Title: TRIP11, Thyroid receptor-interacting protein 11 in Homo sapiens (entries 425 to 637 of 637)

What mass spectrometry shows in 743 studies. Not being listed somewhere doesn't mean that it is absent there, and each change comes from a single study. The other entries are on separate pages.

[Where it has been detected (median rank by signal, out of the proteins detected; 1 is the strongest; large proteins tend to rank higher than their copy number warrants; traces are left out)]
• Ewing sarcoma xenograft tumors (Homo sapiens with Mus musculus) [no. 3100 of 5600 (1 study)]
• 143B cells [no. 2800 of 4500 (1 study)]
• LM3 cells [no. 3000 of 5300 (1 study)]
• IGROV1 cells [no. 3000 of 5200 (1 study)]
• SNU-387 cells [no. 3300 of 6300 (2 studies, 3000 to 3700)]
• left atrium [no. 3100 of 5300 (1 study)]
• thyroid gland [no. 2700 of 4100 (2 studies, 2600 to 2800)]
• PNT1A cells [no. 3100 of 5300 (1 study)]
• KM12 cells [no. 3100 of 5500 (2 studies, 2500 to 3700)]
• RPMI-8226 cells [no. 3400 of 6200 (2 studies, 3300 to 3400)]
• transplanted colon organoids [no. 3500 of 6700 (1 study)]
• OKF6/TERT1 cells [no. 2800 of 4100 (1 study)]
• HMy2.C1R cells [no. 3800 of 7700 (1 study)]
• BE(2)-C cells [no. 3200 of 5400 (2 studies, 1800 to 4500)]
• OE33 cells [no. 3200 of 5500 (1 study)]
• cardiac organoids [no. 3500 of 6600 (1 study)]
• A1847 cells [no. 2900 of 4400 (1 study)]
• A2780 cells [no. 3700 of 7300 (3 studies, 3000 to 4500)]
• SK-N-SH cells (Homo sapiens with Severe acute respiratory syndrome coronavirus 2) [no. 3000 of 4600 (1 study)]
• cortical organoids [no. 3000 of 4800 (1 study)]
• umbilical vein endothelial cells [no. 3400 of 5900 (3 studies, 1600 to 3900)]
• craniopharyngioma [no. 3200 of 5300 (1 study)]
• NB4 cells [no. 3400 of 6000 (1 study)]
• SIG-M5 cells [no. 3400 of 5800 (1 study)]
• Mast97 cells [no. 4200 of 8700 (1 study)]
• left ventricle [no. 3400 of 5600 (4 studies, 2300 to 4800)]
• MAST109 cells [no. 4200 of 8700 (1 study)]
• intestinal organoid monolayers (Homo sapiens with microbial community) [no. 3600 of 6300 (1 study)]
• JeKo-1 cells [no. 3400 of 5500 (1 study)]
• KCNR cells [no. 4300 of 8700 (1 study)]
• SK-MEL-147 cells [no. 4100 of 8000 (1 study)]
• iPSC-derived cardiomyocytes [no. 3700 of 6500 (3 studies, 2200 to 4200)]
• induced neurons [no. 4100 of 7600 (3 studies, 1400 to 4800)]
• cultured adipocytes [no. 3600 of 6000 (1 study)]
• OPM-2 cells [no. 4200 of 8100 (1 study)]
• organotypic epidermis [no. 3800 of 6700 (1 study)]
• stem cell-derived islets [no. 3200 of 4700 (1 study)]
• bronchoalveolar lavage fluid [no. 3200 of 4600 (1 study)]
• HEK293 Flp-In cells [no. 4400 of 8400 (1 study)]
• iPSC-derived neurons [no. 4100 of 7400 (2 studies, 3300 to 5000)]
• NCI-H292 cells [no. 3700 of 6000 (1 study)]
• MEG-01 cells [no. 4200 of 7300 (2 studies, 4000 to 4400)]
• MOLT-4 cells [no. 3500 of 5000 (1 study)]
• Merkel cell carcinoma xenograft tumor (Homo sapiens with Mus musculus) [no. 5000 of 11000 (1 study)]
• Flp-In 293 cells [no. 4300 of 7700 (1 study)]
• PSN1 cells [no. 4700 of 8900 (1 study)]
• peripheral blood leukemia cells [no. 3700 of 5600 (1 study)]
• breast [no. 3900 of 5900 (1 study)]
• memory T cells [no. 3800 of 5500 (1 study)]
• SK-MEL-2 cells [no. 4200 of 6600 (1 study)]
• HUVEC-CS cells [no. 4000 of 5900 (1 study)]
• AC16 cells [no. 4200 of 6500 (2 studies, 4100 to 4300)]
• germinal vesicle oocytes [no. 4100 of 6000 (1 study)]
• endothelial colony forming cells [no. 4800 of 8300 (1 study)]
• medulloblastoma tumor [no. 4900 of 8300 (1 study)]
• medulloblastoma [no. 4800 of 7700 (2 studies)]
• leukemic stem/progenitor cells [no. 4900 of 7800 (1 study)]
• iPSC-derived dopaminergic neurons [no. 5300 of 8800 (1 study)]
• NCI-H1975 cells [no. 5400 of 7900 (1 study)]

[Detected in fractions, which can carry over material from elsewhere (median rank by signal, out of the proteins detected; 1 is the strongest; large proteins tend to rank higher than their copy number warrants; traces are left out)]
• fibroblasts, organelles (Homo sapiens with Murine respirovirus) [no. 83 of 6700 (1 study)]
• fibroblasts, organelles [no. 91 of 6700 (1 study)]
• PC-3 cells, membranes [no. 170 of 4600 (1 study)]
• RL95-2 cells, extracellular vesicles [no. 100 of 1400 (1 study)]
• fibroblasts, nucleus (Homo sapiens with Murine respirovirus) [no. 340 of 6600 (1 study)]
• fibroblasts, nucleus [no. 370 of 6600 (1 study)]
• HepG2 cells, mitochondria [no. 290 of 1700 (1 study)]
• adipocytes, mitochondria [no. 330 of 2000 (1 study)]
• fibroblasts, cytosol [no. 580 of 6100 (1 study)]
• fibroblasts, mitochondria [no. 400 of 2300 (1 study)]
• T47D cells, mitochondria [no. 410 of 2100 (1 study)]
• HBEC34-KT cells, culture medium [no. 680 of 5000 (1 study)]
• fibroblasts, cytosol (Homo sapiens with Murine respirovirus) [no. 780 of 5900 (1 study)]
• HEK293 cells, exported nanoparticle-condensate complexes [no. 520 of 2500 (1 study)]
• RPE1 cells, DNA-protein cross-links [no. 530 of 2200 (1 study)]
• K562 cells, lysosomes [no. 710 of 3700 (1 study)]
• Huh7 cells, cytoplasm [no. 1100 of 5700 (1 study)]
• plasma cells, cell surface [no. 950 of 3500 (1 study)]
• K562 cells, lysosomal insoluble fraction [no. 1100 of 3600 (1 study)]
• HEK293T cells, microsomes [no. 1400 of 5600 (1 study)]
• LS1034 cells, culture medium [no. 1600 of 5700 (1 study)]

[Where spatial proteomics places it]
• Golgi apparatus [MRC-5 cells, iNeurons]
• cytoplasm [MRC-5 cells, fibroblasts]
• golgi apparatus [liver, HEK293 cells]

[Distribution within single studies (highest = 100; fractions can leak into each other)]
• HCC1937 cells 100, MDA-MB-453 cells 83, SUM185PE cells 62, MDA-MB-231 cells 57, down to HCC2157 cells 30
• foreskin fibroblasts 100, embryoid bodies 48, induced pluripotent stem cells 46
• foreskin fibroblasts 100, embryonic stem cells 59, embryoid bodies 56
• foreskin fibroblasts 100, embryoid bodies 61, embryonic stem cells 53
• MM1 cells 100, MM6 cells 88, KG-1a cells 84, MOLM-13 cells 70, down to SKM-1 cells 14
• RPMI-7951 cells 100, SK-MEL-3 cells 75, G-361 cells 74, SH-4 cells 63, down to SK-MEL-1 cells 40
• fractions of trophectoderm stem cells: whole 100
• CAL-33 cells 100, SK-N-AS cells 75, HEK293T cells 48, Jurkat cells 42
• RPE1 cells 100, HEK293T cells 48, U2OS cells 47, HCT116 cells 46
• NCI-H2030 cells 100, A431 cells 66, BLM cells 56, LPS141 cells 53, down to NCI-H1975 cells 16
• SW1990 cells 100, AsPC-1 cells 72, MIA PaCa-2 cells 64, PANC-1 cells 63, down to Panc 10.05 cells 37
• SNU-387 cells 100, SNU-182 cells 82, HLF cells 63, PLC/PRF/5 cells 63, down to Hep3B cells 31
• GIN28 cells 100, astrocytes 60, GIN8 cells 55
• CaOV3 cells 100, NIH:OVCAR-3 cells 90, SK-OV-3 cells 68, ES-2 cells 64, down to IGROV1 cells 46

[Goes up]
• LPS (24 h) vs untreated, in differentiated polarized monolayers of human ARPE-19 cells: 1.4-fold (n=3)
• EBV infection (2 days) vs uninfected, in primary B cells isolated from human peripheral blood and cultured: 1.4-fold (n=3)
• adipogenic differentiation (14 days) vs undifferentiated, in human bone marrow-derived mesenchymal stromal cells expanded in culture: 1.9-fold (n=5)
• triple-negative breast tumor vs matched adjacent non-tumor tissue, in surgically resected breast tissue from patients with triple-negative breast cancer: 1.7-fold (n=9)
• BT-549 triple-negative breast cancer cells vs non-tumorigenic MCF-10A cells, in human BT-549 breast cancer cells vs human MCF-10A breast epithelial cells: 2-fold (n=9)
• STM METTL3 inhibitor vs DMSO, in cultured human cells: 1.3-fold (n=4)
• HA-tagged Orf9b expression vs mock, in TOM70 knockdown cells, in human HEK293 cells grown on galactose medium: quantified only in KD Orf9b (n=4)
• MARCHF6 knockout vs non-targeting control, in human HEK293T cells: 1.4-fold (n=3)
• PSTK knockout vs wild type, in human HT-1080 cells: 4.2-fold (n=5)
• PSTK knockout vs wild type, both treated with BSO, in human HT-1080 cells: 1.9-fold (n=5)
• day 17 of differentiation vs day 0, in human induced pluripotent stem cells differentiated into keratinocytes in culture: 2-fold (n=5)
• day 7 of differentiation vs day 0 iPSCs, in human Ff-I01 iPSCs differentiated into hepatocyte-like cells in 2D culture: 1.3-fold (n=3)
• day 13 of differentiation vs day 0 iPSCs, in human Ff-I01 iPSCs differentiated into hepatocyte-like cells in 2D culture: 1.6-fold (n=3)
• day 17 of differentiation vs day 0 iPSCs, in human Ff-I01 iPSCs differentiated into hepatocyte-like cells in 2D culture: 3.6-fold (n=2)
• day 21 of differentiation vs day 0 iPSCs, in human Ff-I01 iPSCs differentiated into hepatocyte-like cells in 2D culture: 2.8-fold (n=3)
• hepatocellular carcinoma tumor vs adjacent non-tumor tissue, in liver tissue from patients with hepatocellular carcinoma: 2.9-fold (n=124)
• TGF-β1 (10 days) vs untreated, in human MCF10A cells: 1.4-fold (n=2)
• STARD7 shRNA knockdown vs control shRNA, in human MCF7 breast cancer cells: 1.5-fold (n=3)
• MDA-MB-231 triple-negative breast cancer cells vs non-tumorigenic MCF-10A cells, in human MDA-MB-231 breast cancer cells vs human MCF-10A breast epithelial cells: 1.8-fold (n=9)
• CPYPP (10 µM, 24 h) vs untreated, in human MDA-MB-435 cells: quantified only in CPYPP (n=2)
• doxycycline-induced CDS2 knockout vs DMSO vehicle, in human OMM2.5 uveal melanoma cells expressing Cas9 with a doxycycline-inducible CDS2 sgRNA: 1.3-fold (n=3)
• BCL2 inhibitor (72 h) vs DMSO, in human high-grade serous ovarian cancer cells: 2.8-fold (n=3)
• MEK inhibitor (72 h) vs DMSO, in human high-grade serous ovarian cancer cells: 2-fold (n=3)
• JWJ-01-306 (5 days) vs DMSO, in human pancreatic ductal adenocarcinoma cells: 1.8-fold (n=3)
• 10 µM TCBPA vs DMSO (8 days), in in vitro differentiated human SGBS adipocytes: 1.5-fold (n=4)
• CPSF6 knockdown vs non-silencing control, both at 39 °C, in human U-2 OS osteosarcoma cells: 1.7-fold (n=4)
• TBXT-inhibiting DARPin D4 vs control DARPin E3_5, both with IGFBP3 knockout, in human UM-Chor1 chordoma cells expressing Cas9: 1.7-fold (n=3)

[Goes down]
• 22Rv1 prostate cancer cells vs benign RWPE-1 cells, both in MEM, in human 22Rv1 prostate cancer cells vs human RWPE-1 benign prostate epithelial cells: 1.9-fold (n=3)
• CR-1-31-B (10 nM, 36 h) vs DMSO, in BRAF-inhibitor-resistant human A375R melanoma cells selected with PLX4032: 1.8-fold (n=4)
• RS-35d (20 µM, 24 h) vs DMSO vehicle, in human BxPC-3 pancreatic ductal adenocarcinoma cells: 2-fold (n=3)
• cortical organoids (IDMA medium) vs undifferentiated iPSCs, in 10-week cortical organoids differentiated from human induced pluripotent stem cells vs human induced pluripotent stem cells (UCLiOO017-A-1 line): 6.8-fold (n=3)
• cortical organoids (BrainPhys medium) vs undifferentiated iPSCs, in 10-week cortical organoids differentiated from human induced pluripotent stem cells vs human induced pluripotent stem cells (UCLiOO017-A-1 line): 20-fold (n=3)
• 40 µM berberine vs DMSO control, in human DLD-1 colon cancer cells: 2.4-fold (n=3, technical repeats)
• gefitinib-resistant HCC827/GR vs parental HCC827, in human HCC827 lung adenocarcinoma cells: 1.5-fold (n=3)
• indisulam (24 h) vs DMSO, in human HCT116 cells: 1.7-fold (n=6)
• BI03058451 (1 µM, 24 h) vs DMSO, in human HEK293 cells: 1.3-fold (n=3)
• CC-885 (1 µM, 24 h) vs DMSO, in human HEK293 cells: 1.4-fold (n=3)
• hypoxia (1% O2, 1 week) vs normoxia (21% O2), in human HEK293 wild-type cells: 1.5-fold (n=3)
• MLN4924 vs DMSO in cysteine-free medium, in human HEK293T cells: 1.7-fold (n=4)
• HNF4A DNA-binding domain deletion vs wild type, at day 9, in hepatic progenitor cells (day 9 of differentiation) derived from human embryonic stem cells: 2.4-fold (n=4)
• day 10 vs day 0 of neuronal differentiation, in H9 human embryonic stem cells differentiating into induced neurons by NGN2 induction: 1.4-fold (n=2)
• day 12 vs day 0 of neuronal differentiation, in H9 human embryonic stem cells differentiating into induced neurons by NGN2 induction: 1.5-fold (n=2)
• day 7 of neuronal differentiation vs undifferentiated iPSCs, in human KOLF2.1J iPSCs differentiated into neurons in culture: 1.8-fold (n=5)
• day 10 of neuronal differentiation vs undifferentiated iPSCs, in human KOLF2.1J iPSCs differentiated into neurons in culture: 2-fold (n=5)
• day 14 of neuronal differentiation vs undifferentiated iPSCs, in human KOLF2.1J iPSCs differentiated into neurons in culture: 2.2-fold (n=5)
• day 21 of neuronal differentiation vs undifferentiated iPSCs, in human KOLF2.1J iPSCs differentiated into neurons in culture: 2.3-fold (n=5)
• day 28 of neuronal differentiation vs undifferentiated iPSCs, in human KOLF2.1J iPSCs differentiated into neurons in culture: 1.7-fold (n=5)
• differentiation day 1 (24 h) vs proliferating myoblasts (day -1), in immortalized human KM155C25 skeletal muscle satellite cells: 1.4-fold (n=3)
• TGF-β1 vs untreated, in conditioned medium of human LX-2 hepatic stellate cell line: 1.9-fold (n=4)
• wheldone (1 µM, 24 h) vs DMSO, in human OV231 ovarian cancer cells: 1.5-fold (n=3)
• signet ring carcinoma cells vs non-cancerous epithelial cells, in laser-microdissected cells from formalin-fixed prostate tissue of a patient with signet ring cell carcinoma: 1.7-fold (n=3)
• BCH-HSP-C01 vs DMSO vehicle, in AP4B1 wild type cells, in retinoic acid-differentiated human SH-SY5Y neuroblastoma cells: 2.2-fold (n=6)

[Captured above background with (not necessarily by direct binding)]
• anti-PP4C vs IgG, control shRNA, in immunoprecipitates from human 59M ovarian cancer cells: quantified only in ctrl PP4C IP (n=3)
• mycBirA*-Rab11a vs mycBirA* alone, in streptavidin pull-downs from human A2780 ovarian cancer cells expressing mycBirA*: 3.1-fold (n=4)
• mycBirA*-Rab25 vs mycBirA* alone, in streptavidin pull-downs from human A2780 ovarian cancer cells expressing mycBirA*: 2.4-fold (n=4)
• CD9-TurboID vs cytosolic TurboID, 240 min biotin, in streptavidin pull-downs of biotinylated proteins from CD9-knockout human A549 lung epithelial cells: 3.5-fold (n=3)
• biotin labeling vs no biotin, both after bafilomycin A1 pretreatment, in streptavidin pull-downs from human cells expressing miniTurbo-OPTN-GFP: 13-fold (n=4)
• PIH1D1 BioID vs EGFP BioID, with FBS, in streptavidin pull-downs of BioID-labelled proteins from human Flp-In T-REx 293 cells: 4.3-fold (n=3)
• PIH1D1 BioID vs EGFP BioID, starvation, in streptavidin pull-downs of BioID-labelled proteins from human Flp-In T-REx 293 cells: 13-fold (n=3)
• HA lysosome IP vs FLAG control IP, both DMSO-treated, in lysosome immunoprecipitates (LysoIP, HA-tagged) from patient-derived glioblastoma stem-like cells vs FLAG-tag control immunoprecipitates from patient-derived glioblastoma stem-like cells: quantified only in HA DMSO (n=4)
• HA lysosome IP vs FLAG control IP, both mepazine-treated, in lysosome immunoprecipitates (LysoIP, HA-tagged) from patient-derived glioblastoma stem-like cells vs FLAG-tag control immunoprecipitates from patient-derived glioblastoma stem-like cells: quantified only in HA mepazine (n=4)
• TurboID-MCL1 pull-down vs TurboID-GFP alone, in streptavidin pull-downs from human HCT116 cells expressing TurboID-MCL1 vs streptavidin pull-downs from human HCT116 cells expressing TurboID-GFP: quantified only in MCL1 bait (n=3)
• miniTurbo-NEDD4-1 proximity labeling vs miniTurbo alone, in streptavidin pull-downs of biotinylated proteins from human T-REx Flp-In HEK293 cells expressing Flag-miniTurbo: 20-fold (n=2)
• Kir2.1 Δ314-315 mutant BioID vs transmembrane control BioID, in BirA*-FLAG bait BioID streptavidin pull-downs from human Flp-In T-REx 293 cells: 5.3-fold (n=3)
• TurboID-TMEM192 vs cytosolic TurboID-NES, both after starvation and replenishment, in streptavidin pull-downs of biotinylated proteins from human Flp-In T-REx 293 cells expressing TurboID fusions: 4.5-fold (n=3)
• PSMC2-BirA* pull-down vs BirA* alone, in streptavidin pull-downs from human HEK293T (Flp-In T-REx 293) cells with tetracycline-induced expression of the biotin ligase BirA*, grown with biotin: 4-fold (n=4)
• EPHA2-BirA*-FLAG BioID vs YFP-BirA*-FLAG control, in streptavidin pull-downs from human HEK293 T-REx cells expressing BirA*-FLAG fusions, induced with tetracycline and treated with biotin: quantified only in EPHA2 BioID (n=3)
• SCYL1(WT)-BirA vs BirA only, in streptavidin pull-downs from human MCF-7 SCYL1 knockout cells expressing BirA fusion proteins: 2.6-fold (n=12)
• MCAM-BirA*-HA pull-down vs Lyn11-BirA*-HA pull-down, in BioID streptavidin pull-downs from human melanoma cells: 10-fold (n=3)
• IFNAR1-TurboID vs Lyn11-GFP-TurboID, both with IFN-α2 for 20 min, in streptavidin pull-downs of biotinylated proteins from human MRC-5/hTERT lung fibroblasts expressing TurboID fusions: 65-fold (n=3)
• IFNAR1-TurboID vs Lyn11-GFP-TurboID, both with IFN-α2 for 60 min, in streptavidin pull-downs of biotinylated proteins from human MRC-5/hTERT lung fibroblasts expressing TurboID fusions: 29-fold (n=3)
• HILPDA-TurboID pull-down vs NES-TurboID pull-down, in streptavidin pull-downs from human RCC4 clear cell renal carcinoma cells expressing TurboID fusions: 8.8-fold (n=2)
• TurboID-CSN5 with biotin vs without biotin, in streptavidin pull-downs from human RPMI8226 cells expressing TurboID-CSN5: 2.1-fold (n=3)
• ZBTB48 ChIP vs IgG ChIP, in anti-telomere-factor ChIP pull-downs of crosslinked chromatin from human U2OS cells: quantified only in ZBTB48 ChIP (n=4)
• APEX2-LC3B pull-down vs APEX2 alone, in streptavidin pull-downs from VPS37A knockout human U-2 OS cells expressing FLAG-APEX2, starved for 90 min: quantified only in APEX2-LC3B (n=3)
• Rab27a-APEX2 pull-down vs NES-APEX2 pull-down, in streptavidin pull-downs of biotinylated proteins from human umbilical vein endothelial cells (HUVEC): 4.1-fold (n=3)
• Rab3b-APEX2 pull-down vs NES-APEX2 pull-down, in streptavidin pull-downs of biotinylated proteins from human umbilical vein endothelial cells (HUVEC): 7.8-fold (n=3)

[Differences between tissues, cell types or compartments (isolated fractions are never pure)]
• late vs early endosomes, infected without amphotericin B, in Homo sapiens A549 cells: 2.2-fold lower (n=3)
• membrane/organelle fraction vs cytosol, resting cells, in Homo sapiens CD4+ T cells: 3.5-fold higher (n=3)
• fibroblasts vs iPSCs, in Homo sapiens: 2.1-fold higher (n=3)
• foreskin fibroblasts vs H9 embryonic stem cells, in Homo sapiens: 1.7-fold higher (n=3)
• foreskin fibroblasts vs HS980 embryonic stem cells, in Homo sapiens: 1.8-fold higher (n=3)
• HCT116 vs HCT15 cells, both with BSA vehicle, in Homo sapiens: 2-fold lower (n=6)
• KURAMOCHI vs NIHOVCAR3 cells, in Homo sapiens: 1.6-fold lower (n=6)
• KURAMOCHI vs CAOV3 cells, in Homo sapiens: 1.8-fold lower (n=6)
• MoVes vs small EVs, in extracellular vesicles from human MDA-MB-231 breast cancer cells: 1.8-fold lower (n=3)
• PC3 vs 22RV1 cells, both vehicle controls in full medium, in Homo sapiens: 4.6-fold lower (n=2)

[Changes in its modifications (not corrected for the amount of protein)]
• S1341 phosphorylation (Q15643): vvDD-IL2 vaccinia virus infection vs mock, in human PANC-1 pancreatic carcinoma cells: 1.6-fold lower (n=4)
• S1842 phosphorylation (Q15643): vvDD-IL2 vaccinia virus infection vs mock, in human PANC-1 pancreatic carcinoma cells: 1.3-fold lower (n=4)
• S1842 phosphorylation (Q15643): copanlisib plus subasumstat (24 h) vs vehicle control (24 h), in human pancreatic ductal adenocarcinoma cells: 1.5-fold higher (n=3)
• S1842 phosphorylation (Q15643): DYRK1A knockdown (doxycycline 72 h) vs same cells without doxycycline, in human U251 glioblastoma cells carrying doxycycline-inducible shRNA: 2.5-fold lower (n=4)
• S1854 phosphorylation (Q15643): 10% serum (10 min) vs untreated, in human DLD-1 cells: 2.2-fold lower (n=4)
• S1859 phosphorylation (Q15643): vvDD-IL2 vaccinia virus infection vs mock, in human PANC-1 pancreatic carcinoma cells: 1.4-fold lower (n=4)
• S1891 phosphorylation (Q15643): CT45 siRNA vs control siRNA, untreated, in human 59M ovarian cancer cells: 2-fold lower (n=4)
• S1891 phosphorylation (Q15643): 10% serum (10 min) vs untreated, in human HaCaT cells: 1.7-fold lower (n=4)
• S1891 phosphorylation (Q15643): GLP-1 (100 nM) vs buffer with 10 mM glucose, in human pancreatic islets from an organ donor: 13-fold lower (n=4)
• S1891 phosphorylation (Q15643): DYRK1A(WT)-SFB overexpression vs parental, in human RPE-1 retinal pigment epithelial cells: 1.3-fold higher (n=4)
• S1891 phosphorylation (Q15643): kinase-dead DYRK1A(K188R)-SFB vs wild-type DYRK1A-SFB overexpression, in human RPE-1 retinal pigment epithelial cells: 1.4-fold lower (n=4)
• S1891 phosphorylation (Q15643): differentiated adipocytes (solvent) vs preadipocytes, in differentiated human SGBS adipocytes at day 12 vs human SGBS preadipocytes: quantified only in preadipocytes (n=4)
• S464 phosphorylation (Q15643): MRTX1257 (24 h) vs DMSO, in human MIA PaCa-2 pancreatic cancer cells: 2.1-fold lower (n=4)
• S464 phosphorylation (Q15643): cisplatin for 24 h vs untreated, V5-CT45 cells, in human OVCAR5 ovarian cancer cells: quantified only in CT45 untreated (n=4)
• S464 phosphorylation (Q15643): copanlisib (24 h) vs vehicle control (24 h), in human pancreatic ductal adenocarcinoma cells: 2-fold lower (n=3)
• S464 phosphorylation (Q15643): copanlisib plus subasumstat (24 h) vs vehicle control (24 h), in human pancreatic ductal adenocarcinoma cells: 1.8-fold lower (n=3)
• S464 phosphorylation (Q15643): okadaic acid vs untreated, in human retinal pigment epithelial cells: 1.5-fold higher (n=3)
• S464 phosphorylation (Q15643): DYRK1A(WT)-SFB overexpression vs parental, in human RPE-1 retinal pigment epithelial cells: 2.2-fold lower (n=4)
• S464 phosphorylation (Q15643): kinase-dead DYRK1A(K188R)-SFB vs wild-type DYRK1A-SFB overexpression, in human RPE-1 retinal pigment epithelial cells: 2.4-fold higher (n=4)
• S486 phosphorylation (Q15643): vvDD-IL2 vaccinia virus infection vs mock, in human PANC-1 pancreatic carcinoma cells: 2.6-fold lower (n=4)
• S486 phosphorylation (Q15643): copanlisib (24 h) vs vehicle control (24 h), in human pancreatic ductal adenocarcinoma cells: 2.3-fold lower (n=3)
• S486 phosphorylation (Q15643): copanlisib plus subasumstat (24 h) vs vehicle control (24 h), in human pancreatic ductal adenocarcinoma cells: 2-fold lower (n=3)
• S486 phosphorylation (Q15643): kinase-dead DYRK1A(K188R)-SFB vs wild-type DYRK1A-SFB overexpression, in human RPE-1 retinal pigment epithelial cells: 1.9-fold higher (n=4)
• S486 phosphorylation (Q15643): LB-100 (4 µM, 12 h) vs untreated, in human SW-480 colorectal adenocarcinoma cells: 1.8-fold higher (n=4)
• T1846 phosphorylation (Q15643): 30 min anti-IgM stimulation vs unstimulated, both with DMSO solvent, in human BL-2 Burkitt lymphoma cells: 1.4-fold higher (n=2)
• T1846 phosphorylation (Q15643): vvDD-IL2 vaccinia virus infection vs mock, in human PANC-1 pancreatic carcinoma cells: 1.3-fold lower (n=4)
• T1846 phosphorylation (Q15643): DYRK1A knockdown (doxycycline 72 h) vs same cells without doxycycline, in human U251 glioblastoma cells carrying doxycycline-inducible shRNA: 2.9-fold lower (n=4)
• Y452 phosphotyrosine (Q15643): pirtobrutinib vs DMSO in wild-type BTK cells, in human TMD8 lymphoma cells expressing BTK: 2-fold higher (n=2)
• Y452 phosphotyrosine (Q15643): pirtobrutinib vs DMSO in BTK L528W cells, in human TMD8 lymphoma cells expressing BTK: 1.7-fold higher (n=3)